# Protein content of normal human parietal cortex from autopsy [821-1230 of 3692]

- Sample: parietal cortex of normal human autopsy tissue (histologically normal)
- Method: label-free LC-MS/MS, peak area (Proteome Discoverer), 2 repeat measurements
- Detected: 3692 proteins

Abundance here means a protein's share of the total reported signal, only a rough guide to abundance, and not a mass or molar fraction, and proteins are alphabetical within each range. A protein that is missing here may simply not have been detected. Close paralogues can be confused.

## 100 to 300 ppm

| gene | protein |
| --- | --- |
| A2M | Alpha-2-macroglobulin |
| ACSL6 | Long-chain-fatty-acid--CoA ligase 6 |
| AHSA1 | Activator of 90 kDa heat shock protein ATPase homolog 1 |
| APMAP | Adipocyte plasma membrane-associated protein |
| ATP5ME | ATP synthase F(0) complex subunit e, mitochondrial |
| AUH | Methylglutaconyl-CoA hydratase, mitochondrial |
| BSG | Basigin |
| C4A | Complement C4-A |
| C4B | Complement C4-B |
| CA1 | Carbonic anhydrase 1 |
| CADM4 | Cell adhesion molecule 4 |
| CADPS | Calcium-dependent secretion activator 1 |
| CD99L2 | CD99 antigen-like protein 2 |
| CORO1A | Coronin-1A |
| CRIP2 | Cysteine-rich protein 2 |
| CTNNB1 | Catenin beta-1 |
| DARS1 | Aspartate--tRNA ligase, cytoplasmic |
| DNAJC5 | DnaJ homolog subfamily C member 5 |
| DPYSL4 | Dihydropyrimidinase-related protein 4 |
| ERMN | Ermin |
| ESD | S-formylglutathione hydrolase |
| GIT1 | ARF GTPase-activating protein GIT1 |
| GMPS | GMP synthase [glutamine-hydrolyzing] |
| GPX1 | Glutathione peroxidase 1 |
| H2BC19P | Putative histone H2B type 2-D |
| HADH | Hydroxyacyl-coenzyme A dehydrogenase, mitochondrial |
| HDHD2 | Haloacid dehalogenase-like hydrolase domain-containing protein 2 |
| KCNA1 | Potassium voltage-gated channel subfamily A member 1 |
| KCNA2 | Potassium voltage-gated channel subfamily A member 2 |
| KCNAB2 | Voltage-gated potassium channel subunit beta-2 |
| LGI1 | Leucine-rich glioma-inactivated protein 1 |
| LMNA | Prelamin-A/C |
| LRRC59 | Leucine-rich repeat-containing protein 59 |
| MAP2K4 | Dual specificity mitogen-activated protein kinase kinase 4 |
| NCL | Nucleolin |
| NDUFB8 | NADH dehydrogenase [ubiquinone] 1 beta subcomplex subunit 8, mitochondrial |
| NDUFS4 | NADH dehydrogenase [ubiquinone] iron-sulfur protein 4, mitochondrial |
| NSFL1C | NSFL1 cofactor p47 |
| OGDHL | 2-oxoglutarate dehydrogenase-like, mitochondrial |
| PAFAH1B3 | Platelet-activating factor acetylhydrolase IB subunit alpha1 |
| PIP4K2C | Phosphatidylinositol 5-phosphate 4-kinase type-2 gamma |
| PSPC1 | Paraspeckle component 1 |
| RIMBP2 | RIMS-binding protein 2 |
| RPL14 | Large ribosomal subunit protein eL14 |
| RPL18 | Large ribosomal subunit protein eL18 |
| RPL7A | Large ribosomal subunit protein eL8 |
| RPS16 | Small ribosomal subunit protein uS9 |
| RTN3 | Reticulon-3 |
| SH3BGRL2 | SH3 domain-binding glutamic acid-rich-like protein 2 |
| SYNPO | Synaptopodin |
| UGP2 | UTP--glucose-1-phosphate uridylyltransferase |
| USO1 | General vesicular transport factor p115 |
| VAPA | Vesicle-associated membrane protein-associated protein A |
| WDR47 | WD repeat-containing protein 47 |

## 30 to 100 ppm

| gene | protein name |
| --- | --- |
| AAK1 | AP2-associated protein kinase 1 |
| ABI2 | Abl interactor 2 |
| ABLIM2 | Actin-binding LIM protein 2 |
| ACAA1 | 3-ketoacyl-CoA thiolase, peroxisomal |
| ACADVL | Very long-chain specific acyl-CoA dehydrogenase, mitochondrial |
| ACOT13 | Acyl-coenzyme A thioesterase 13 |
| ACOT9 | Acyl-coenzyme A thioesterase 9, mitochondrial |
| ACYP1 | Acylphosphatase-1 |
| ACYP2 | Acylphosphatase-2 |
| ADAM22 | Disintegrin and metalloproteinase domain-containing protein 22 |
| ADAP1 | Arf-GAP with dual PH domain-containing protein 1 |
| AGAP3 | Arf-GAP with GTPase, ANK repeat and PH domain-containing protein 3 |
| AHNAK | Neuroblast differentiation-associated protein AHNAK |
| AK3 | GTP:AMP phosphotransferase AK3, mitochondrial |
| AK4 | Adenylate kinase 4, mitochondrial |
| AK5 | Adenylate kinase isoenzyme 5 |
| AKR1B15 | Aldo-keto reductase family 1 member B15 |
| ALAD | Delta-aminolevulinic acid dehydratase |
| ALDH1A2 | Retinal dehydrogenase 2 |
| ALDH1A3 | Retinaldehyde dehydrogenase 3 |
| ALDH1B1 | Aldehyde dehydrogenase X, mitochondrial |
| AP1G2 | AP-1 complex subunit gamma-like 2 |
| AP3B2 | AP-3 complex subunit beta-2 |
| AP3D1 | AP-3 complex subunit delta-1 |
| AP3M2 | AP-3 complex subunit mu-2 |
| APEH | Acylamino-acid-releasing enzyme |
| APOE | Apolipoprotein E |
| ARHGEF7 | Rho guanine nucleotide exchange factor 7 |
| ASAH1 | Acid ceramidase |
| ASRGL1 | Isoaspartyl peptidase/L-asparaginase |
| ATAD3A | ATPase family AAA domain-containing protein 3A |
| ATL1 | Atlastin-1 |
| ATP6AP1 | V-type proton ATPase subunit S1 |
| ATP6V0D2 | V-type proton ATPase subunit d 2 |
| BCAP31 | B-cell receptor-associated protein 31 |
| BDH2 | Dehydrogenase/reductase SDR family member 6 |
| BROX | BRO1 domain-containing protein BROX |
| BSN | Protein bassoon |
| C3 | Complement C3 |
| CAB39 | Calcium-binding protein 39 |
| CADPS2 | Calcium-dependent secretion activator 2 |
| CALB2 | Calretinin |
| CAMK1D | Calcium/calmodulin-dependent protein kinase type 1D |
| CAPN2 | Calpain-2 catalytic subunit |
| CAPNS2 | Calpain small subunit 2 |
| CAST | Calpastatin |
| CCT6B | T-complex protein 1 subunit zeta-2 |
| CD44 | CD44 antigen |
| CDC37 | Hsp90 co-chaperone Cdc37 |
| CDK5 | Cyclin-dependent kinase 5 |
| CDS2 | Phosphatidate cytidylyltransferase 2 |
| CHGA | Chromogranin-A |
| CKAP5 | Cytoskeleton-associated protein 5 |
| CLASP1 | CLIP-associating protein 1 |
| CLASP2 | CLIP-associating protein 2 |
| CLGN | Calmegin |
| CLVS2 | Clavesin-2 |
| CNPY2 | Protein canopy homolog 2 |
| CNRIP1 | CB1 cannabinoid receptor-interacting protein 1 |
| CNTN2 | Contactin-2 |
| COPG1 | Coatomer subunit gamma-1 |
| COPS3 | COP9 signalosome complex subunit 3 |
| COPS6 | COP9 signalosome complex subunit 6 |
| COX7A2L | Cytochrome c oxidase subunit 7A2-like, mitochondrial |
| CPNE3 | Copine-3 |
| CPNE4 | Copine-4 |
| CPNE5 | Copine-5 |
| CPNE6 | Copine-6 |
| CPNE8 | Copine-8 |
| CPNE9 | Copine-9 |
| CRKL | Crk-like protein |
| CRYL1 | Lambda-crystallin homolog |
| CSNK2B | Casein kinase II subunit beta |
| CST3 | Cystatin-C |
| CTBP1 | C-terminal-binding protein 1 |
| CTSB | Cathepsin B |
| CTTNBP2 | Cortactin-binding protein 2 |
| CYRIA | CYFIP-related Rac1 interactor A |
| CYTH2 | Cytohesin-2 |
| DBN1 | Drebrin |
| DCTN3 | Dynactin subunit 3 |
| DDB1 | DNA damage-binding protein 1 |
| DDX17 | Probable ATP-dependent RNA helicase DDX17 |
| DDX39B | Spliceosome RNA helicase DDX39B |
| DDX3X | ATP-dependent RNA helicase DDX3X |
| DDX5 | Probable ATP-dependent RNA helicase DDX5 |
| DHX9 | ATP-dependent RNA helicase A |
| DLG1 | Disks large homolog 1 |
| DLG2 | Disks large homolog 2 |
| DNA2 | DNA replication ATP-dependent helicase/nuclease DNA2 |
| DNAJA2 | DnaJ homolog subfamily A member 2 |
| DYNC1LI2 | Cytoplasmic dynein 1 light intermediate chain 2 |
| EFTUD2 | 116 kDa U5 small nuclear ribonucleoprotein component |
| EIF5 | Eukaryotic translation initiation factor 5 |
| EIF5A | Eukaryotic translation initiation factor 5A-1 |
| ELAVL3 | ELAV-like protein 3 |
| ELAVL4 | ELAV-like protein 4 |
| ENDOD1 | Endonuclease domain-containing 1 protein |
| ENOPH1 | Enolase-phosphatase E1 |
| ENPP6 | Glycerophosphocholine cholinephosphodiesterase ENPP6 |
| EPN1 | Epsin-1 |
| EPRS1 | Bifunctional glutamate/proline--tRNA ligase |
| ERLIN1 | Erlin-1 |
| ESYT1 | Extended synaptotagmin-1 |
| FABP5 | Fatty acid-binding protein 5 |
| FAHD2A | Oxaloacetate tautomerase FAHD2A, mitochondrial |
| FAM162A | Protein FAM162A |
| FARSA | Phenylalanine--tRNA ligase alpha subunit |
| FAU | Ubiquitin-like FUBI-ribosomal protein eS30 fusion protein |
| FGFR3 | Fibroblast growth factor receptor 3 |
| FIS1 | Mitochondrial fission 1 protein |
| FKBP3 | Peptidyl-prolyl cis-trans isomerase FKBP3 |
| FLOT2 | Flotillin-2 |
| FN3K | Fructosamine-3-kinase |
| FXYD7 | FXYD domain-containing ion transport regulator 7 |
| FYN | Tyrosine-protein kinase Fyn |
| GABARAPL2 | Gamma-aminobutyric acid receptor-associated protein-like 2 |
| GABRB1 | Gamma-aminobutyric acid receptor subunit beta-1 |
| GABRB3 | Gamma-aminobutyric acid receptor subunit beta-3 |
| GARS1 | Glycine--tRNA ligase |
| GATD1 | Glutamine amidotransferase-like class 1 domain-containing protein 1 |
| GCSH | Glycine cleavage system H protein, mitochondrial |
| GDAP1L1 | Ganglioside-induced differentiation-associated protein 1-like 1 |
| GGCT | Gamma-glutamylcyclotransferase |
| GJA1 | Gap junction alpha-1 protein |
| GLO1 | Lactoylglutathione lyase |
| GNG7 | Guanine nucleotide-binding protein G(I)/G(S)/G(O) subunit gamma-7 |
| GNL1 | Guanine nucleotide-binding protein-like 1 |
| GOLGA8F | Putative golgin subfamily A member 8F/8G |
| GPD1L | Glycerol-3-phosphate dehydrogenase 1-like protein |
| GPS1 | COP9 signalosome complex subunit 1 |
| GRB2 | Growth factor receptor-bound protein 2 |
| GSK3A | Glycogen synthase kinase-3 alpha |
| GSTM5 | Glutathione S-transferase Mu 5 |
| GYG1 | Glycogenin-1 |
| H1-0 | Histone H1.0 |
| HACD3 | Very-long-chain (3R)-3-hydroxyacyl-CoA dehydratase 3 |
| HAGH | Hydroxyacylglutathione hydrolase, mitochondrial |
| HAPLN4 | Hyaluronan and proteoglycan link protein 4 |
| HCK | Tyrosine-protein kinase HCK |
| HEPACAM | Hepatic and glial cell adhesion molecule |
| HGS | Hepatocyte growth factor-regulated tyrosine kinase substrate |
| HINT3 | Adenosine 5'-monophosphoramidase HINT3 |
| HNRNPA0 | Heterogeneous nuclear ribonucleoprotein A0 |
| HNRNPA3 | Heterogeneous nuclear ribonucleoprotein A3 |
| HNRNPDL | Heterogeneous nuclear ribonucleoprotein D-like |
| HNRNPH3 | Heterogeneous nuclear ribonucleoprotein H3 |
| HNRNPL | Heterogeneous nuclear ribonucleoprotein L |
| HNRNPU | Heterogeneous nuclear ribonucleoprotein U |
| HP1BP3 | Heterochromatin protein 1-binding protein 3 |
| HPX | Hemopexin |
| HSD17B10 | 3-hydroxyacyl-CoA dehydrogenase type-2 |
| HSD17B12 | Very-long-chain 3-oxoacyl-CoA reductase |
| HSD17B4 | Peroxisomal multifunctional enzyme type 2 |
| HSDL2 | Hydroxysteroid dehydrogenase-like protein 2 |
| HYOU1 | Hypoxia up-regulated protein 1 |
| IGHA1 | Immunoglobulin heavy constant alpha 1 |
| IQSEC1 | IQ motif and SEC7 domain-containing protein 1 |
| JUP | Junction plakoglobin |
| KCTD16 | BTB/POZ domain-containing protein KCTD16 |
| KDSR | 3-ketodihydrosphingosine reductase |
| KGD4 | Alpha-ketoglutarate dehydrogenase component 4 |
| KHSRP | Far upstream element-binding protein 2 |
| KIAA0513 | Uncharacterized protein KIAA0513 |
| KIF2A | Kinesin-like protein KIF2A |
| KRT1 | Keratin, type II cytoskeletal 1 |
| KRT2 | Keratin, type II cytoskeletal 2 epidermal |
| KRT73 | Keratin, type II cytoskeletal 73 |
| KYAT3 | Kynurenine--oxoglutarate transaminase 3 |
| LAMTOR5 | Ragulator complex protein LAMTOR5 |
| LAP3 | Cytosol aminopeptidase |
| LASP1 | LIM and SH3 domain protein 1 |
| LCK | Tyrosine-protein kinase Lck |
| LGI3 | Leucine-rich repeat LGI family member 3 |
| LIN7A | Protein lin-7 homolog A |
| LIN7C | Protein lin-7 homolog C |
| LMNB2 | Lamin-B2 |
| LONP1 | Lon protease homolog, mitochondrial |
| LY6H | Lymphocyte antigen 6H |
| LYN | Tyrosine-protein kinase Lyn |
| MACROD1 | ADP-ribose glycohydrolase MACROD1 |
| MACROH2A1 | Core histone macro-H2A.1 |
| MACROH2A2 | Core histone macro-H2A.2 |
| MAP1LC3B2 | Microtubule-associated protein 1 light chain 3 beta 2 |
| MAP4 | Microtubule-associated protein 4 |
| MAPK10 | Mitogen-activated protein kinase 10 |
| MAPK9 | Mitogen-activated protein kinase 9 |
| MAT1A | S-adenosylmethionine synthase isoform type-1 |
| ME3 | NADP-dependent malic enzyme, mitochondrial |
| MPI | Mannose-6-phosphate isomerase |
| MPP2 | MAGUK p55 subfamily member 2 |
| MT3 | Metallothionein-3 |
| MTHFD1 | C-1-tetrahydrofolate synthase, cytoplasmic |
| MTX2 | Metaxin-2 |
| MYDGF | Myeloid-derived growth factor |
| MYH11 | Myosin-11 |
| MYH14 | Myosin-14 |
| MYL9 | Myosin regulatory light polypeptide 9 |
| MYO5B | Unconventional myosin-Vb |
| NADK2 | NAD kinase 2, mitochondrial |
| NAP1L4 | Nucleosome assembly protein 1-like 4 |
| NARS1 | Asparagine--tRNA ligase, cytoplasmic |
| NAXD | ATP-dependent (S)-NAD(P)H-hydrate dehydratase |
| NCEH1 | Neutral cholesterol ester hydrolase 1 |
| NDRG3 | Protein NDRG3 |
| NDUFB11 | NADH dehydrogenase [ubiquinone] 1 beta subcomplex subunit 11, mitochondrial |
| NDUFB3 | NADH dehydrogenase [ubiquinone] 1 beta subcomplex subunit 3 |
| NDUFB7 | NADH dehydrogenase [ubiquinone] 1 beta subcomplex subunit 7 |
| NDUFS7 | NADH dehydrogenase [ubiquinone] iron-sulfur protein 7, mitochondrial |
| NID1 | Nidogen-1 |
| NIT2 | Omega-amidase NIT2 |
| NLGN2 | Neuroligin-2 |
| NPTX1 | Neuronal pentraxin-1 |
| NTM | Neurotrimin |
| NTRK2 | BDNF/NT-3 growth factors receptor |
| NTRK3 | NT-3 growth factor receptor |
| NUDT3 | Diphosphoinositol polyphosphate phosphohydrolase 1 |
| OLA1 | Obg-like ATPase 1 |
| OMG | Oligodendrocyte-myelin glycoprotein |
| ORM1 | Alpha-1-acid glycoprotein 1 |
| OSTF1 | Osteoclast-stimulating factor 1 |
| P4HB | Protein disulfide-isomerase |
| PABPC1 | Polyadenylate-binding protein 1 |
| PABPC1L2A | Polyadenylate-binding protein 1-like 2 |
| PAK2 | Serine/threonine-protein kinase PAK 2 |
| PAK3 | Serine/threonine-protein kinase PAK 3 |
| PCCB | Propionyl-CoA carboxylase beta chain, mitochondrial |
| PCYOX1 | Prenylcysteine oxidase 1 |
| PDCD5 | Programmed cell death protein 5 |
| PDCD6 | Programmed cell death protein 6 |
| PDHX | Pyruvate dehydrogenase protein X component, mitochondrial |
| PFDN1 | Prefoldin subunit 1 |
| PFDN2 | Prefoldin subunit 2 |
| PFDN4 | Prefoldin subunit 4 |
| PFDN6 | Prefoldin subunit 6 |
| PGLS | 6-phosphogluconolactonase |
| PGM2L1 | Glucose 1,6-bisphosphate synthase |
| PITPNA | Phosphatidylinositol transfer protein alpha isoform |
| PITPNB | Phosphatidylinositol transfer protein beta isoform |
| PLPBP | Pyridoxal phosphate homeostasis protein |
| PLPP3 | Phospholipid phosphatase 3 |
| PLS1 | Plastin-1 |
| PLXNA4 | Plexin-A4 |
| PMP2 | Myelin P2 protein |
| PPME1 | Protein phosphatase methylesterase 1 |
| PPP1R14A | Protein phosphatase 1 regulatory subunit 14A |
| PPP1R7 | Protein phosphatase 1 regulatory subunit 7 |
| PPP2R1B | Serine/threonine-protein phosphatase 2A 65 kDa regulatory subunit A beta isoform |
| PPP2R2A | Serine/threonine-protein phosphatase 2A 55 kDa regulatory subunit B alpha isoform |
| PPP2R2D | Serine/threonine-protein phosphatase 2A 55 kDa regulatory subunit B delta isoform |
| PPP2R5C | Serine/threonine-protein phosphatase 2A 56 kDa regulatory subunit gamma isoform |
| PPP4C | Serine/threonine-protein phosphatase 4 catalytic subunit |
| PPP5C | Serine/threonine-protein phosphatase 5 |
| PRDX4 | Peroxiredoxin-4 |
| PREPL | Prolyl endopeptidase-like |
| PSMA4 | Proteasome subunit alpha type-4 |
| PSMA5 | Proteasome subunit alpha type-5 |
| PSMA8 | Proteasome subunit alpha-type 8 |
| PSMB3 | Proteasome subunit beta type-3 |
| PSMB6 | Proteasome subunit beta type-6 |
| PSMD2 | 26S proteasome non-ATPase regulatory subunit 2 |
| PSMD3 | 26S proteasome non-ATPase regulatory subunit 3 |
| PSMD4 | 26S proteasome non-ATPase regulatory subunit 4 |
| PSMD8 | 26S proteasome non-ATPase regulatory subunit 8 |
| PTBP2 | Polypyrimidine tract-binding protein 2 |
| PTGES2 | Prostaglandin E synthase 2 |
| PTP4A1 | Protein tyrosine phosphatase type IVA 1 |
| PTP4A2 | Protein tyrosine phosphatase type IVA 2 |
| RABEP1 | Rab GTPase-binding effector protein 1 |
| RACK1 | Small ribosomal subunit protein RACK1 |
| RALA | Ras-related protein Ral-A |
| RANBP1 | Ran-specific GTPase-activating protein |
| RAP2A | Ras-related protein Rap-2a |
| RAP2B | Ras-related protein Rap-2b |
| RBMX | RNA-binding motif protein, X chromosome |
| RGS6 | Regulator of G-protein signaling 6 |
| RGS7 | Regulator of G-protein signaling 7 |
| RHOT1 | Mitochondrial Rho GTPase 1 |
| RPL10A | Large ribosomal subunit protein uL1 |
| RPL12 | Large ribosomal subunit protein uL11 |
| RPL13 | Large ribosomal subunit protein eL13 |
| RPL22 | Large ribosomal subunit protein eL22 |
| RPL23A | Large ribosomal subunit protein uL23 |
| RPL24 | Large ribosomal subunit protein eL24 |
| RPL27A | Large ribosomal subunit protein uL15 |
| RPL29 | Large ribosomal subunit protein eL29 |
| RPL30 | Large ribosomal subunit protein eL30 |
| RPL4 | Large ribosomal subunit protein uL4 |
| RPL5 | Large ribosomal subunit protein uL18 |
| RPL6 | Large ribosomal subunit protein eL6 |
| RPL7 | Large ribosomal subunit protein uL30 |
| RPS10 | Small ribosomal subunit protein eS10 |
| RPS11 | Small ribosomal subunit protein uS17 |
| RPS13 | Small ribosomal subunit protein uS15 |
| RPS14 | Small ribosomal subunit protein uS11 |
| RPS2 | Small ribosomal subunit protein uS5 |
| RPS20 | Small ribosomal subunit protein uS10 |
| RPS25 | Small ribosomal subunit protein eS25 |
| RPS3 | Small ribosomal subunit protein uS3 |
| RPS3A | Small ribosomal subunit protein eS1 |
| RPS6 | Small ribosomal subunit protein eS6 |
| RPS9 | Small ribosomal subunit protein uS4 |
| RUFY1 | RUN and FYVE domain-containing protein 1 |
| S100A1 | Protein S100-A1 |
| S100A6 | Protein S100-A6 |
| SAA1 | Serum amyloid A-1 protein |
| SAMM50 | Sorting and assembly machinery component 50 homolog |
| SARS2 | Serine--tRNA ligase, mitochondrial |
| SCAMP5 | Secretory carrier-associated membrane protein 5 |
| SCG2 | Secretogranin-2 |
| SCN2A | Sodium channel protein type 2 subunit alpha |
| SEC22B | Vesicle-trafficking protein SEC22b |
| SERPINA3 | Alpha-1-antichymotrypsin |
| SGIP1 | SH3-containing GRB2-like protein 3-interacting protein 1 |
| SH3GL3 | Endophilin-A3 |
| SLC12A7 | Solute carrier family 12 member 7 |
| SLC25A19 | Mitochondrial thiamine pyrophosphate carrier |
| SLC30A3 | Probable proton-coupled zinc antiporter SLC30A3 |
| SLC6A17 | Sodium-dependent neutral amino acid transporter SLC6A17 |
| SMAP1 | Stromal membrane-associated protein 1 |
| SNPH | Syntaphilin |
| SNX3 | Sorting nexin-3 |
| SPTBN4 | Spectrin beta chain, non-erythrocytic 4 |
| STMN2 | Stathmin-2 |
| STX12 | Syntaxin-12 |
| STX5 | Syntaxin-5 |
| STXBP5 | Syntaxin-binding protein 5 |
| SV2B | Synaptic vesicle glycoprotein 2B |
| SVIP | Small VCP/p97-interacting protein |
| SYNCRIP | Heterogeneous nuclear ribonucleoprotein Q |
| SYNGAP1 | Ras/Rap GTPase-activating protein SynGAP |
| SYNPR | Synaptoporin |
| TIMM8A | Mitochondrial import inner membrane translocase subunit Tim8 A |
| TIMM9 | Mitochondrial import inner membrane translocase subunit Tim9 |
| TLN2 | Talin-2 |
| TMEM33 | Transmembrane protein 33 |
| TOLLIP | Toll-interacting protein |
| TPD52 | Tumor protein D52 |
| TPRG1L | Tumor protein p63-regulated gene 1-like protein |
| TTYH1 | Protein tweety homolog 1 |
| TWF2 | Twinfilin-2 |
| TXNL1 | Thioredoxin-like protein 1 |
| TXNRD1 | Thioredoxin reductase 1, cytoplasmic |
| UBE2L3 | Ubiquitin-conjugating enzyme E2 L3 |
| UBQLN4 | Ubiquilin-4 |
| UBXN6 | UBX domain-containing protein 6 |
| UQCRFS1P1 | Putative cytochrome b-c1 complex subunit Rieske-like protein 1 |
| USP14 | Ubiquitin carboxyl-terminal hydrolase 14 |
| VARS1 | Valine--tRNA ligase |
| VPS26B | Vacuolar protein sorting-associated protein 26B |
| VPS29 | Vacuolar protein sorting-associated protein 29 |
| WDR7 | WD repeat-containing protein 7 |
| XRCC5 | X-ray repair cross-complementing protein 5 |
| XRCC6 | X-ray repair cross-complementing protein 6 |
| YARS1 | Tyrosine--tRNA ligase, cytoplasmic |
| YES1 | Tyrosine-protein kinase Yes |